Title: ADAM9 (ADAM metallopeptidase domain 9), Chlorocebus sabaeus [A0A0D9RS75]

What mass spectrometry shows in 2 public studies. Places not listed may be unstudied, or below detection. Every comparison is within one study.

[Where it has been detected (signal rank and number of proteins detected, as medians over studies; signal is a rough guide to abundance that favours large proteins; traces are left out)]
- COS-7 cells  rank 2300 of 7900 (1 study)
- Vero E6 cells (Chlorocebus sabaeus with Severe acute respiratory syndrome coronavirus 2)  rank 2500 of 6100 (1 study)
- Vero E6 cells  rank 2600 of 6100 (1 study)